# SSHG_04236 (Peptidase) in Streptomyces albus

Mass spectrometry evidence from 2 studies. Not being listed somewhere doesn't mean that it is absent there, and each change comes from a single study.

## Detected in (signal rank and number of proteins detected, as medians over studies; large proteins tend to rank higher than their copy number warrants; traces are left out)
• cultured cells  rank 850 of 1800 (2 studies, 830 to 860)

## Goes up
• Streptomyces albus cultures grown in test tubes for 1 day; 1 copy of CYP119 vs control strain without CYP119: 2.9× (n=6)
• Streptomyces albus cultures grown in test tubes for 1 day; 3 copies of CYP119 vs control strain without CYP119: 2.9× (n=6)